Title: Fibronectin type III and SPRY domain containing 2 (Fsd2), Rattus norvegicus

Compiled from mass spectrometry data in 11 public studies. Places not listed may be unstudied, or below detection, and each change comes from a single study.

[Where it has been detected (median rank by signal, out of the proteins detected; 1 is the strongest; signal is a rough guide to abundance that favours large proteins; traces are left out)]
- left atrium: no. 1800 of 5600 (1 study)
- right atrium: no. 2000 of 5700 (1 study)
- heart: no. 1900 of 4600 (5 studies, 1200 to 2600)
- skeletal muscle: no. 1600 of 3400 (1 study)
- heart left ventricle: no. 1600 of 3400 (3 studies, 1300 to 2000)
- right ventricle: no. 2100 of 5300 (1 study)
- left ventricle: no. 2100 of 5400 (1 study)

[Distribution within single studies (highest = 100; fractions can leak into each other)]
- skeletal muscle 100

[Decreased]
- Tbx18 transduction vs GFP transduction — neonatal rat ventricular myocytes in culture — 2× (n=5)

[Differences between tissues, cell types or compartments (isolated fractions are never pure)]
- leg muscle vs kidney — Rattus norvegicus — quantified only in leg muscle (n=4)